**DCTN2-p50 Dynactin subunit 2, Drosophila melanogaster**

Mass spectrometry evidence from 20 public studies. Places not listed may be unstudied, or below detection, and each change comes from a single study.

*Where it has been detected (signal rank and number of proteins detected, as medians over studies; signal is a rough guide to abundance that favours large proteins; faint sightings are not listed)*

testis: no. 580 of 5700 (1 study)
embryo: no. 390 of 1600 (1 study)
preblastoderm embryo extract: no. 490 of 2500 (1 study)
female reproductive tract: no. 520 of 1700 (1 study)
head: no. 980 of 4600 (4 studies, 370 to 1500)
S2R+ cells: no. 950 of 4200 (1 study)
prepupa: no. 1300 of 6900 (1 study)
S2 cells: no. 660 of 1400 (1 study)
S2 cells (Drosophila melanogaster with Cricket paralysis virus): no. 680 of 1400 (1 study)
larva: no. 1400 of 5100 (2 studies, 1300 to 1400)
whole body: no. 1600 of 4900 (2 studies, 1500 to 1700)
midgut: no. 1000 of 1900 (2 studies, 850 to 1200)

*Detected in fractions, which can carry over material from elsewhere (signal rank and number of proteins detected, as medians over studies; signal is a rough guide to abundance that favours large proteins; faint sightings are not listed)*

S2 cells, lipid droplets: no. 530 of 4100 (1 study)
brain, mitochondria: no. 500 of 2000 (1 study)
L2-4 cells, soluble nuclear extract: no. 820 of 3800 (1 study)
embryo, nucleus: no. 800 of 3600 (1 study)
L2-4 cells, cytoplasm: no. 950 of 3300 (1 study)
L2-4 cells, membranes: no. 1100 of 3900 (1 study)

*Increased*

P. entomophila infection (16 h) vs uninfected — dissected guts of adult female Drosophila melanogaster — 2× (n=5)